# TIMM44 Mitochondrial import inner membrane translocase subunit TIM44 in Gallus gallus [F1NU71]

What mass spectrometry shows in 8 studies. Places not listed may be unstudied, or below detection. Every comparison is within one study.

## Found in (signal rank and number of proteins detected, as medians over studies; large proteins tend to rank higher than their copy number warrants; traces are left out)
- midbrain: no. 670 of 5800 (1 study)
- DT40 cells: no. 780 of 5100 (2 studies, 620 to 940)
- bursa of Fabricius (Gallus gallus with Reticuloendotheliosis virus): no. 1000 of 5600 (1 study)
- liver: no. 1300 of 5300 (1 study)
- chondrogenic micromass culture: no. 1500 of 5900 (1 study)
- brain: no. 2800 of 6300 (1 study)

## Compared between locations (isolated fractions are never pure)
- migrasomes (trypsin) vs cell body — Gallus gallus embryo cells — 2x higher (n=2)